Polar metabolites of the pancreas in young adult female C57BL/6 mice

Pancreata of 3-month-old female C57BL/6NCrl mice were snap frozen and extracted with methanol and water. A targeted negative-mode triple-quadrupole LC-MS/MS method measured a library of small polar metabolites. Most of the organ is exocrine acinar tissue that makes digestive enzymes, with small endocrine islets. The samples come from an atlas of organ metabolism across the mouse lifespan.

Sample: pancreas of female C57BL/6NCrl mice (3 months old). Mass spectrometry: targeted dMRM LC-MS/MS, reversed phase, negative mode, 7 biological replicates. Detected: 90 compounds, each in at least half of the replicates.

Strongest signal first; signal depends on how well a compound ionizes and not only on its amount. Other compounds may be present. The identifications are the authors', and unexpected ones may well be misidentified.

Malic acid
Glycerol 3-phosphate
UDP-glucose or UDP-galactose
Glutamic acid
Glutathione
AMP or dGMP
Succinic acid
Citric acid or Isocitric acid
UDP-N-acetylglucosamine
UMP
Glutathione disulfide
Aspartic acid
NAD+
Taurine
Phosphoethanolamine
Citramalic acid or 2-Hydroxyglutaric acid
Creatine
Lactic acid
Phenylalanine
CMP
Tryptophan
dGTP or ATP
Tyrosine
Aconitic acid
N-Acetylglutamic acid
Uric acid
3-Hydroxybutyric acid
dGDP or ADP
Glutamine
Phosphoserine
Uridine
Methionine
Sedoheptulose 7-phosphate
Hypoxanthine
IMP
Pantothenic acid
gamma-Glutamylcysteine
2-Aminoadipic acid
Xanthine
UTP
UDP
2-Phosphoglyceric acid
Uracil
Citrulline
Threonine
Malonic acid
Serine
Adenylosuccinic acid
S-Adenosylhomocysteine
N-Acetylglucosamine 6-phosphate or N-Acetylglucosamine 1-phosphate
Carnitine
5'-Methylthioadenosine
Asparagine
Histidine
Carbamoylaspartic acid
IDP
Coenzyme A
Sphinganine
ITP
Salicylic acid
CDP
Itaconic acid
4-Hydroxyglutamic acid
Maleic acid
trans-4-Hydroxyproline
Cysteine
cAMP
NADH
NADP+
Mannose or Sorbose
Cystathionine
Arabinose or Xylose
FAD
GDP
Argininosuccinic acid
Pyridoxal 5'-phosphate
Proline
Adipic acid or Methylglutaric acid or 2,2-Dimethylsuccinic acid
Allantoin
Adenine
2-Oxovaleric acid
Kynurenine
Riboflavin
4-Hydroxybenzoic acid
Arginine
GTP
Leucine or Isoleucine
Creatinine
Deoxyuridine
NADPH

UDP-glucose and UDP-N-acetylglucosamine rank unusually high, in line with the heavy glycoprotein secretion of acinar cells. Phosphoethanolamine, a precursor of membrane phospholipids, is also prominent, alongside the usual TCA-cycle acids and glutathione.